## npc1, NPC intracellular cholesterol transporter 1 precursor in Danio rerio [A0A0R4IZV0]

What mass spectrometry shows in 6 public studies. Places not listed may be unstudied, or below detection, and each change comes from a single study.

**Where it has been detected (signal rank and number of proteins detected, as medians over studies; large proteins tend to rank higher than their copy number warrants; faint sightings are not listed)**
- PAC2 cells | no. 990 of 6400 (1 study)
- embryo | no. 1400 of 3800 (1 study)
- gastrointestinal tract | no. 940 of 1700 (1 study)
- liver | no. 2000 of 5200 (1 study)
- larval trunk | no. 3800 of 5700 (1 study)
- atrium | no. 3700 of 5300 (1 study)

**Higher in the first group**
- zebrafish PAC2 embryonic cell line cultured cells | day 28 (late stationary phase) vs day 4 (early exponential phase) | 1.5× (n=3)